Gallus gallus GOT2 Aspartate aminotransferase, mitochondrial [P00508]

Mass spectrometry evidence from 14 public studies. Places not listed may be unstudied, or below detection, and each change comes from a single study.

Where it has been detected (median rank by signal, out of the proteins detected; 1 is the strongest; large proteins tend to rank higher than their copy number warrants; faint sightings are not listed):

DT40 cells | #40 of 5100 (2 studies, 38 to 42)
DF-1 cells | #47 of 2800 (1 study)
DF-1 cells (Gallus gallus with Infectious bursal disease virus) | #51 of 2900 (1 study)
brain | #100 of 6300 (1 study)
midbrain | #110 of 5800 (1 study)
bursa of Fabricius (Gallus gallus with Reticuloendotheliosis virus) | #170 of 5600 (1 study)
liver | #160 of 3300 (2 studies, 120 to 200)
chondrogenic micromass culture | #250 of 5900 (1 study)
breast muscle | #110 of 840 (2 studies, 93 to 120)
embryonic fibroblasts | #180 of 2300 (1 study)
skeletal muscle | #380 of 1000 (1 study)

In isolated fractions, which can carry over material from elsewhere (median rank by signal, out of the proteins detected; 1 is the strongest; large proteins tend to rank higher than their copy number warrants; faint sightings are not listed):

pectoralis major muscle, sarcoplasmic reticulum | #88 of 1700 (1 study)
DT40 cells, chromatin | #1400 of 5700 (1 study)

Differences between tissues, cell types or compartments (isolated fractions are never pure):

migrasomes (trypsin) vs cell body, in Gallus gallus embryo cells: 2.5-fold higher (n=2)